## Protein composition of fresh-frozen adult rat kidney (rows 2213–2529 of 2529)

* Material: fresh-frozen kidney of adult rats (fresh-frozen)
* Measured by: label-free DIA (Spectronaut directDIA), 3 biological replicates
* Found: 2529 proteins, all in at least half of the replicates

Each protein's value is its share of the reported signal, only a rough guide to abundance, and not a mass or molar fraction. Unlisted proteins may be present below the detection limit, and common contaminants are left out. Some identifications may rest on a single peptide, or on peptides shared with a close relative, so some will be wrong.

Col14a1 (Collagen alpha-1(XIV) chain): 43 ppm, detected in 2 of 3; Mcu (Calcium uniporter protein): 43 ppm, detected in 2 of 3; Dcps (m7GpppX diphosphatase): 43 ppm; Pi4ka (Phosphatidylinositol 4-kinase alpha): 43 ppm, detected in 2 of 3; Arfip1 (ADP-ribosylation factor interacting protein 1): 43 ppm, detected in 2 of 3; Prmt5 (Protein arginine N-methyltransferase 5): 43 ppm; Chordc1 (Cysteine and histidine-rich domain-containing protein 1): 43 ppm; Oxa1l (OXA1L, mitochondrial inner membrane protein): 43 ppm, detected in 2 of 3; Dctn4 (Dynactin subunit 4): 42 ppm; Mfap4 (Microfibril associated protein 4): 42 ppm, detected in 2 of 3; Hmgn5 (High mobility group nucleosome-binding domain-containing protein 5): 42 ppm; Enoph1 (Enolase-phosphatase E1): 42 ppm; Msi2 (RNA-binding protein Musashi homolog 2): 42 ppm, detected in 2 of 3; Rac2: 42 ppm; Rbm8a (RNA-binding protein 8A): 42 ppm; Tmem43 (Transmembrane protein 43): 42 ppm, detected in 2 of 3; Mia2 (MIA SH3 domain ER export factor 2): 42 ppm; Nmt1 (Glycylpeptide N-tetradecanoyltransferase 1): 41 ppm, detected in 2 of 3; Srp14 (Signal recognition particle 14 kDa protein): 41 ppm; Phyhipl (Phytanoyl-CoA hydroxylase-interacting protein-like): 41 ppm; Papss2: 41 ppm, detected in 2 of 3; Stx3 (Syntaxin-3): 41 ppm, detected in 2 of 3; Des (Desmin): 41 ppm; Myoz3: 41 ppm; Psip1 (PC4 and SFRS1-interacting protein): 41 ppm; Lgals3bp (Galectin-3-binding protein): 41 ppm; Mup4-ps2: 41 ppm, detected in 2 of 3; Gar1 (H/ACA ribonucleoprotein complex subunit 1): 40 ppm; Rbm25l1 (RNA binding motif protein 25-like 1): 40 ppm, detected in 2 of 3.
Oxsm (3-oxoacyl-[acyl-carrier-protein] synthase, mitochondrial): 40 ppm; Mcts1 (Malignant T-cell-amplified sequence 1): 40 ppm; Ncstn (Nicastrin): 40 ppm, detected in 2 of 3; Gda: 40 ppm, detected in 2 of 3; Rmdn2 (Regulator of microtubule dynamics protein 2): 40 ppm, detected in 2 of 3; Lmo7 (LIM domain 7): 40 ppm; C4 (Complement C4): 40 ppm; Abcb7 (Iron-sulfur clusters transporter ABCB7, mitochondrial): 40 ppm, detected in 2 of 3; Selenoo: 40 ppm; Farp1 (FERM, ARHGEF and pleckstrin domain-containing protein 1): 40 ppm, detected in 2 of 3; App (Amyloid-beta precursor protein): 40 ppm, detected in 2 of 3; Gnmt (Glycine N-methyltransferase): 40 ppm; Sf1 (Splicing factor 1): 40 ppm; Tmem256 (Transmembrane protein 256): 39 ppm; Pdxkl1 (pyridoxal kinase): 39 ppm, detected in 2 of 3; Pir (Pirin): 39 ppm, detected in 2 of 3; Pycr3: 39 ppm, detected in 2 of 3; Limch1 (LIM and calponin homology domains 1): 39 ppm, detected in 2 of 3; Pgrmc2 (Membrane-associated progesterone receptor component 2): 39 ppm, detected in 2 of 3; Thrap3 (Thyroid hormone receptor-associated protein 3): 39 ppm; Cndp1 (Beta-Ala-His dipeptidase): 39 ppm, detected in 2 of 3; Fmo5 (Flavin-containing monooxygenase 5): 39 ppm, detected in 2 of 3; Rcc2 (Protein RCC2): 39 ppm, detected in 2 of 3; Tmt1a (Thiol methyltransferase 1A): 39 ppm; Ubr4 (E3 ubiquitin-protein ligase UBR4): 38 ppm; Mrps26 (Small ribosomal subunit protein mS26): 38 ppm, detected in 2 of 3; Sf3b4 (Splicing factor 3B subunit 4): 38 ppm; Phactr4 (Phosphatase and actin regulator 4): 38 ppm; Prkca (Protein kinase C alpha type): 38 ppm.
Grb2 (Growth factor receptor-bound protein 2): 38 ppm, detected in 2 of 3; Slc9a3 (Sodium/hydrogen exchanger 3): 38 ppm, detected in 2 of 3; Mri1 (Methylthioribose-1-phosphate isomerase): 38 ppm; Arhgef6 (Rho guanine nucleotide exchange factor 6): 38 ppm, detected in 2 of 3; Ca14 (Carbonic anhydrase 14): 38 ppm, detected in 2 of 3; Cul5 (Cullin-5): 38 ppm; Sil1 (Nucleotide exchange factor SIL1): 38 ppm, detected in 2 of 3; Srsf6 (Serine/arginine-rich splicing factor 6): 37 ppm, detected in 2 of 3; Hip1r (Huntingtin interacting protein 1 related): 37 ppm; Hccs (Holocytochrome c-type synthase): 37 ppm; Bag6 (Large proline-rich protein BAG6): 37 ppm, detected in 2 of 3; Fam107b (Protein FAM107B): 37 ppm, detected in 2 of 3; Mcfd2 (Multiple coagulation factor deficiency protein 2 homolog): 37 ppm, detected in 2 of 3; Icam1 (Intercellular adhesion molecule 1): 37 ppm, detected in 2 of 3; Clns1a (Methylosome subunit pICln): 37 ppm; Ddi2 (DNA damage inducible 1 homolog 2): 37 ppm, detected in 2 of 3; Syne2 (Nesprin-2): 37 ppm; Wdfy1 (WD repeat and FYVE domain-containing protein 1): 37 ppm, detected in 2 of 3; Scfd1 (Sec1 family domain-containing protein 1): 37 ppm, detected in 2 of 3; Brk1 (Protein BRICK1): 37 ppm, detected in 2 of 3; Ppm1a (Protein phosphatase 1A): 37 ppm, detected in 2 of 3; Tor1aip2 (Torsin-1A-interacting protein 2): 37 ppm, detected in 2 of 3; Stat3 (Signal transducer and activator of transcription 3): 36 ppm; Skic8 (Superkiller complex protein 8): 36 ppm, detected in 2 of 3; Gsdme (Gasdermin E): 36 ppm; Pawr (PRKC apoptosis WT1 regulator protein): 36 ppm, detected in 2 of 3; Cyb5r2 (NADH-cytochrome b5 reductase 2): 36 ppm; Slc7a7 (Y+L amino acid transporter 1): 36 ppm; Ubqln2 (Ubiquilin 2): 36 ppm.
Nebl: 36 ppm; Dnajc5 (DnaJ homolog subfamily C member 5): 36 ppm; Uba6 (Ubiquitin-like modifier-activating enzyme 6): 36 ppm; Tsg101 (Tumor susceptibility gene 101 protein): 36 ppm; Fn3krp (protein-ribulosamine 3-kinase): 36 ppm; Ube2h (Ubiquitin-conjugating enzyme E2 H): 36 ppm, detected in 2 of 3; Dkc1 (H/ACA ribonucleoprotein complex subunit DKC1): 35 ppm; Myo5a (Unconventional myosin-Va): 35 ppm, detected in 2 of 3; Nrdc (Nardilysin): 35 ppm, detected in 2 of 3; Washc5 (WASH complex subunit 5): 35 ppm; Ttll12 (Tubulin tyrosine ligase like 12): 35 ppm, detected in 2 of 3; Kdsr (3-ketodihydrosphingosine reductase): 35 ppm, detected in 2 of 3; Atxn2l (Ataxin 2-like): 35 ppm; Chid1 (Chitinase domain-containing protein 1): 35 ppm, detected in 2 of 3; Mybbp1a (Myb-binding protein 1A): 35 ppm; Ctbp1 (C-terminal-binding protein 1): 35 ppm, detected in 2 of 3; Myef2 (Myelin expression factor 2): 35 ppm, detected in 2 of 3; Mrpl4 (Large ribosomal subunit protein uL4m): 35 ppm, detected in 2 of 3; Golga2 (Golgin subfamily A member 2): 35 ppm; Prrc2a (Protein PRRC2A): 35 ppm; Igfbp4 (Insulin-like growth factor-binding protein 4): 34 ppm, detected in 2 of 3; Abhd6 (Monoacylglycerol lipase ABHD6): 34 ppm; Eps15l1 (Epidermal growth factor receptor pathway substrate 15-like 1): 34 ppm, detected in 2 of 3; Tubg1 (Tubulin gamma-1 chain): 34 ppm, detected in 2 of 3; Agl (Glycogen debranching enzyme): 34 ppm; Akap12 (A-kinase anchor protein 12): 34 ppm; Idi1 (Isopentenyl-diphosphate Delta-isomerase 1): 34 ppm, detected in 2 of 3; Pdk3: 33 ppm, detected in 2 of 3; Scrn1 (Secernin-1): 33 ppm, detected in 2 of 3.
Csnk1d (Casein kinase I isoform delta): 33 ppm; Arrb1 (Beta-arrestin-1): 33 ppm; Eif2s3y (Eukaryotic translation initiation factor 2 subunit 3, Y-linked): 33 ppm, detected in 2 of 3; Tfrc (Transferrin receptor protein 1): 33 ppm; Smad9/Smad2/Smad3 (Mothers against decapentaplegic homolog 9): 33 ppm, detected in 2 of 3; Emd (Emerin): 33 ppm; Bud31 (Protein BUD31 homolog): 33 ppm, detected in 2 of 3; Tmx4 (Thioredoxin-related transmembrane protein 4): 33 ppm, detected in 2 of 3; Uba5 (Ubiquitin-like modifier-activating enzyme 5): 33 ppm, detected in 2 of 3; Itm2b (Integral membrane protein 2B): 33 ppm; Lsp1 (Lymphocyte-specific protein 1): 32 ppm; Acsl4 (Long-chain-fatty-acid--CoA ligase 4): 32 ppm, detected in 2 of 3; Hspa13 (Heat shock 70 kDa protein 13): 32 ppm, detected in 2 of 3; Bckdk (Branched-chain alpha-ketoacid dehydrogenase kinase): 32 ppm, detected in 2 of 3; Arfgap3 (ADP-ribosylation factor GTPase-activating protein 3): 32 ppm; Gucy1a1 (Guanylate cyclase soluble subunit alpha-1): 32 ppm, detected in 2 of 3; Ptprd (protein-tyrosine-phosphatase): 32 ppm, detected in 2 of 3; Hebp1 (Heme-binding protein 1): 32 ppm, detected in 2 of 3; Lratd2 (LRAT domain containing 2): 32 ppm, detected in 2 of 3; Wdr7 (WD repeat-containing protein 7): 31 ppm, detected in 2 of 3; Snap25 (Synaptosomal-associated protein 25): 31 ppm, detected in 2 of 3; Fbln5 (Fibulin-5): 31 ppm, detected in 2 of 3; Celf1 (CUGBP Elav-like family member 1): 31 ppm, detected in 2 of 3; Tbl2 (Transducin beta-like protein 2): 31 ppm; Cyfip1 (Cytoplasmic FMR1-interacting protein): 31 ppm; Nqo2 (Ribosyldihydronicotinamide dehydrogenase [quinone]): 31 ppm, detected in 2 of 3; Sf3b6 (Splicing factor 3B subunit 6): 31 ppm; Steap4 (Metalloreductase STEAP4): 31 ppm, detected in 2 of 3; Afg1l (AFG1-like ATPase): 31 ppm, detected in 2 of 3.
Atxn10 (Ataxin-10): 31 ppm, detected in 2 of 3; Snrpf (Small nuclear ribonucleoprotein F): 30 ppm, detected in 2 of 3; Appl1 (Adaptor protein, phosphotyrosine interacting with PH domain and leucine zipper 1): 30 ppm, detected in 2 of 3; Srrm1 (Serine and arginine repetitive matrix 1): 30 ppm, detected in 2 of 3; Srrt (Arsenite-resistance protein 2): 30 ppm, detected in 2 of 3; Me2 (Malic enzyme): 30 ppm; Snx4 (Sorting nexin-4): 30 ppm; Kif2a (Kinesin-like protein KIF2A): 30 ppm, detected in 2 of 3; Dhrs1 (Dehydrogenase/reductase 1): 30 ppm; Srp68 (Signal recognition particle subunit SRP68): 30 ppm, detected in 2 of 3; Cars2 (cysteine--tRNA ligase): 30 ppm, detected in 2 of 3; Ppm1h (Protein phosphatase 1H): 30 ppm; Nat1 (Arylamine N-acetyltransferase 1): 30 ppm, detected in 2 of 3; Git1 (ARF GTPase-activating protein GIT1): 30 ppm, detected in 2 of 3; Ptpn11 (Tyrosine-protein phosphatase non-receptor type 11): 30 ppm, detected in 2 of 3; Higd1a (HIG1 domain family member 1A, mitochondrial): 30 ppm; Man2c1 (Alpha-mannosidase 2C1): 30 ppm, detected in 2 of 3; Prrc1 (Protein PRRC1): 30 ppm, detected in 2 of 3; Luc7l2 (RNA-binding protein Luc7-like): 30 ppm; Mcat (Malonyl-CoA-acyl carrier protein transacylase): 30 ppm, detected in 2 of 3; Nes (Nestin): 30 ppm; Atxn2 (Ataxin 2): 29 ppm; Osbp (Oxysterol-binding protein): 29 ppm; Emc2 (ER membrane protein complex subunit 2): 29 ppm, detected in 2 of 3; Pml (PML nuclear body scaffold): 29 ppm, detected in 2 of 3; Mob4 (MOB-like protein phocein): 29 ppm, detected in 2 of 3; Galns (N-acetylgalactosamine-6-sulfatase): 29 ppm, detected in 2 of 3; Nrbp1 (Nuclear receptor binding protein 1): 29 ppm, detected in 2 of 3; Mmaa (Metabolism of cobalamin associated A): 29 ppm, detected in 2 of 3.
Prom1 (Prominin 1): 29 ppm, detected in 2 of 3; Cdk5rap3 (CDK5 regulatory subunit-associated protein 3): 29 ppm, detected in 2 of 3; Nek7 (Serine/threonine-protein kinase Nek7): 29 ppm, detected in 2 of 3; Tjp2 (Tight junction protein 2): 29 ppm, detected in 2 of 3; Ces1e (Carboxylesterase 1E): 29 ppm, detected in 2 of 3; Snrpc (U1 small nuclear ribonucleoprotein C): 29 ppm; Rig1 (RNA helicase): 28 ppm, detected in 2 of 3; Srpra: 28 ppm, detected in 2 of 3; Lbr (Delta(14)-sterol reductase LBR): 28 ppm; Supt5h (Transcription elongation factor SPT5): 28 ppm; Fuom (L-fucose mutarotase): 28 ppm; Actr1b (Actin related protein 1B): 28 ppm, detected in 2 of 3; Dnaja4 (DnaJ (Hsp40) homolog, subfamily A, member 4): 28 ppm; Ckm (Creatine kinase M-type): 28 ppm, detected in 2 of 3; Cbx5 (Cbx5 protein): 28 ppm, detected in 2 of 3; Ddx42 (ATP-dependent RNA helicase DDX42): 28 ppm, detected in 2 of 3; Sars2 (Serine--tRNA ligase, mitochondrial): 28 ppm, detected in 2 of 3; Dbn1 (Drebrin): 28 ppm; Mtor (Serine/threonine-protein kinase mTOR): 27 ppm; Mrps25 (Small ribosomal subunit protein mS25): 27 ppm, detected in 2 of 3; Cdc5l (Cell division cycle 5-like protein): 27 ppm, detected in 2 of 3; Pnn (Pinin): 27 ppm, detected in 2 of 3; Slk (STE20-like serine/threonine-protein kinase): 27 ppm; Tgfb1i1 (Transforming growth factor beta-1-induced transcript 1 protein): 27 ppm, detected in 2 of 3; Cbr3 (Carbonyl reductase [NADPH] 3): 27 ppm, detected in 2 of 3; Psmg1 (Proteasome assembly chaperone 1): 27 ppm; Ppm1f (Protein phosphatase 1F): 27 ppm; Cst6: 27 ppm, detected in 2 of 3; Tpr (Nucleoprotein TPR): 27 ppm, detected in 2 of 3.
Clasp1 (Cytoplasmic linker associated protein 1): 27 ppm, detected in 2 of 3; Nup93 (Nuclear pore complex protein Nup93): 26 ppm, detected in 2 of 3; Cgn (Cingulin): 26 ppm, detected in 2 of 3; Aak1 (AP2-associated protein kinase 1): 26 ppm, detected in 2 of 3; Ctnnbl1 (Beta-catenin-like protein 1): 26 ppm, detected in 2 of 3; Gbp2 (Guanylate-binding protein 2): 26 ppm; Prune1 (Exopolyphosphatase PRUNE1): 26 ppm, detected in 2 of 3; Ppox (Amine oxidase): 26 ppm, detected in 2 of 3; Usp8 (Ubiquitin carboxyl-terminal hydrolase 8): 26 ppm, detected in 2 of 3; Rab23 (Ras-related protein Rab-23): 26 ppm, detected in 2 of 3; Gmppa (Mannose-1-phosphate guanylyltransferase regulatory subunit alpha): 26 ppm, detected in 2 of 3; Ube4a (Ubiquitin conjugation factor E4 A): 25 ppm, detected in 2 of 3; Smim26 (Small integral membrane protein 26): 25 ppm, detected in 2 of 3; Nt5c3b (7-methylguanosine phosphate-specific 5'-nucleotidase): 25 ppm, detected in 2 of 3; Dctn3 (Dynactin 3-like 1): 25 ppm; Gfpt1 (Glutamine--fructose-6-phosphate aminotransferase [isomerizing] 1): 25 ppm, detected in 2 of 3; Tes (Testin): 25 ppm, detected in 2 of 3; Cers2 (Ceramide synthase 2): 25 ppm, detected in 2 of 3; Vamp7 (Vesicle-associated membrane protein 7): 25 ppm, detected in 2 of 3; Ank1 (Ankyrin 1): 25 ppm, detected in 2 of 3; Ddx21 (Nucleolar RNA helicase 2): 25 ppm, detected in 2 of 3; Smpd2 (Sphingomyelin phosphodiesterase 2): 25 ppm, detected in 2 of 3; Gbf1 (Golgi brefeldin A resistant guanine nucleotide exchange factor 1): 25 ppm, detected in 2 of 3; Larp4 (La ribonucleoprotein 4): 25 ppm, detected in 2 of 3; Ppia: 25 ppm, detected in 2 of 3; Gsk3b (Glycogen synthase kinase-3 beta): 25 ppm, detected in 2 of 3; Lmcd1 (LIM and cysteine-rich domains protein 1): 25 ppm, detected in 2 of 3; Commd9 (COMM domain containing 9): 25 ppm, detected in 2 of 3; Tmem120a (Transmembrane protein 120A): 25 ppm.
Chtopl1 (Chromatin target of PRMT1-like 1): 25 ppm; Cars1 (Cysteine--tRNA ligase, cytoplasmic): 24 ppm, detected in 2 of 3; Chchd6 (MICOS complex subunit Mic25): 24 ppm, detected in 2 of 3; Larp1 (La ribonucleoprotein 1, translational regulator): 24 ppm; Prpf31: 24 ppm, detected in 2 of 3; Prrc2c (Proline-rich coiled-coil 2C): 24 ppm; Rabep2 (Rab GTPase-binding effector protein 2): 24 ppm; Zc3h15 (Zinc finger CCCH domain-containing protein 15): 24 ppm, detected in 2 of 3; Wdr82 (WD repeat domain 82): 24 ppm, detected in 2 of 3; Nagk (N-acetyl-D-glucosamine kinase): 24 ppm, detected in 2 of 3; Cstf2 (Cleavage stimulation factor subunit 2): 24 ppm; Washc2 (WASH complex subunit 2): 23 ppm, detected in 2 of 3; Fyco1 (FYVE and coiled-coil domain-containing protein 1): 23 ppm, detected in 2 of 3; Ppp6r3 (Protein phosphatase 6, regulatory subunit 3): 23 ppm, detected in 2 of 3; Tars2 (Threonine--tRNA ligase, mitochondrial): 23 ppm, detected in 2 of 3; Lyrm7 (Complex III assembly factor LYRM7): 23 ppm, detected in 2 of 3; Numa1 (Nuclear mitotic apparatus protein 1): 23 ppm; Esyt1 (Extended synaptotagmin-1): 22 ppm, detected in 2 of 3; Cnot1 (CCR4-NOT transcription complex subunit 1): 22 ppm, detected in 2 of 3; Xpo7 (Exportin 7): 22 ppm; Enpp1 (Ectonucleotide pyrophosphatase/phosphodiesterase family member 1): 22 ppm, detected in 2 of 3; Reps1 (RALBP1 associated Eps domain containing 1): 22 ppm, detected in 2 of 3; Sh3glb2 (Endophilin-B2): 22 ppm, detected in 2 of 3; Aspscr1 (ASPSCR1 tether for SLC2A4, UBX domain containing): 22 ppm; Abcc4 (ATP-binding cassette subfamily C member 4): 21 ppm, detected in 2 of 3; Mlf2 (Myeloid leukemia factor 2): 21 ppm, detected in 2 of 3; Abca8a (ATP-binding cassette, subfamily A (ABC1), member 8a): 21 ppm, detected in 2 of 3; Pip4k2a (Phosphatidylinositol 5-phosphate 4-kinase type-2 alpha): 21 ppm, detected in 2 of 3; C19h1orf198 (Similar to human chromosome 1 open reading frame 198): 21 ppm.
Mrps22 (Mitochondrial ribosomal protein S22): 21 ppm, detected in 2 of 3; Custos (Protein CUSTOS): 21 ppm; Ecsit (Evolutionarily conserved signaling intermediate in Toll pathway, mitochondrial): 21 ppm; Dnajb1 (DnaJ heat shock protein family (Hsp40) member B1): 20 ppm, detected in 2 of 3; Bclaf1 (Mitochondrial fission regulator 2): 20 ppm, detected in 2 of 3; Asph (Aspartyl/asparaginyl beta-hydroxylase): 20 ppm, detected in 2 of 3; Man2b1 (Alpha-mannosidase): 20 ppm, detected in 2 of 3; Camk2b (calcium/calmodulin-dependent protein kinase): 20 ppm, detected in 2 of 3; Zc3h18 (Zinc finger CCCH domain-containing protein 18): 20 ppm, detected in 2 of 3; Mtap (S-methyl-5'-thioadenosine phosphorylase): 20 ppm, detected in 2 of 3; Cul2 (Cullin 2): 20 ppm, detected in 2 of 3; Sec63 (SEC63 homolog, protein translocation regulator): 19 ppm, detected in 2 of 3; Arfrp1 (ADP-ribosylation factor-related protein 1): 19 ppm; Dcaf8 (DDB1- and CUL4-associated factor 8): 19 ppm, detected in 2 of 3; Son (SON DNA and RNA binding protein): 19 ppm, detected in 2 of 3; Tcea1 (Transcription elongation factor A protein 1): 19 ppm, detected in 2 of 3; Cds2 (Phosphatidate cytidylyltransferase 2): 19 ppm, detected in 2 of 3; Abraxas2 (Abraxas 2, BRISC complex subunit): 19 ppm, detected in 2 of 3; Eif2a (Eukaryotic translation initiation factor 2A): 18 ppm, detected in 2 of 3; Ecpas (Ecm29 proteasome adaptor and scaffold): 18 ppm, detected in 2 of 3; Osbpl9 (Oxysterol-binding protein): 18 ppm, detected in 2 of 3; Hip1 (Huntingtin-interacting protein 1): 18 ppm, detected in 2 of 3; Reg3g (Regenerating islet-derived protein 3-gamma): 18 ppm, detected in 2 of 3; Dap3 (Small ribosomal subunit protein mS29): 18 ppm, detected in 2 of 3; Ptges2 (Prostaglandin E synthase 2): 18 ppm, detected in 2 of 3; Ppp4r2 (Ppp4r2 protein): 17 ppm, detected in 2 of 3; Hdgfl2 (Hepatoma-derived growth factor-related protein 2): 17 ppm, detected in 2 of 3; Myo1b (Unconventional myosin-Ib): 17 ppm, detected in 2 of 3; Pde2a (cGMP-dependent 3',5'-cyclic phosphodiesterase): 17 ppm, detected in 2 of 3.
Hbs1l (HBS1-like protein): 17 ppm, detected in 2 of 3; Lims2 (LIM and senescent cell antigen-like-containing domain protein): 17 ppm; Cog8: 17 ppm, detected in 2 of 3; Stau1 (Double-stranded RNA-binding protein Staufen homolog 1): 17 ppm, detected in 2 of 3; Bag3: 17 ppm, detected in 2 of 3; Nup35 (Nucleoporin NUP35): 16 ppm, detected in 2 of 3; Mff (Mitochondrial fission factor): 16 ppm, detected in 2 of 3; Kif21a (Kinesin family member 21A): 15 ppm, detected in 2 of 3; Ddrgk1 (DDRGK domain-containing protein 1): 15 ppm, detected in 2 of 3; Pi4k2a (Phosphatidylinositol 4-kinase type 2-alpha): 15 ppm, detected in 2 of 3; Mthfr (Methylenetetrahydrofolate reductase): 14 ppm, detected in 2 of 3; Cdc73 (Parafibromin): 14 ppm, detected in 2 of 3; Scfd2 (Sec1 family domain containing 2): 13 ppm, detected in 2 of 3; Pnkd: 13 ppm, detected in 2 of 3; Tns3 (Tensin 3): 13 ppm, detected in 2 of 3; Frrs1 (Ferric-chelate reductase 1): 13 ppm, detected in 2 of 3; Lrrc8d (Volume-regulated anion channel subunit LRRC8D): 12 ppm; Acbd3: 12 ppm, detected in 2 of 3; Clcc1 (Chloride channel CLIC-like protein 1): 11 ppm; Meak7 (MTOR-associated protein MEAK7): 8.3 ppm, detected in 2 of 3; Ubxn1 (UBX domain-containing protein 1): 8 ppm, detected in 2 of 3; Sestd1 (SEC14 domain and spectrin repeat-containing protein 1): 5.9 ppm, detected in 2 of 3; Cd151 (CD151 antigen): 5.4 ppm, detected in 2 of 3; Baat (Bile acid-CoA:amino acid N-acyltransferase): 4.2 ppm, detected in 2 of 3; Tbl1xr1 (F-box-like/WD repeat-containing protein TBL1XR1): 3.5 ppm, detected in 2 of 3; Yipf5 (Protein YIPF5): 3.2 ppm, detected in 2 of 3; Micu1 (Calcium uptake protein 1, mitochondrial): 2.4 ppm, detected in 2 of 3.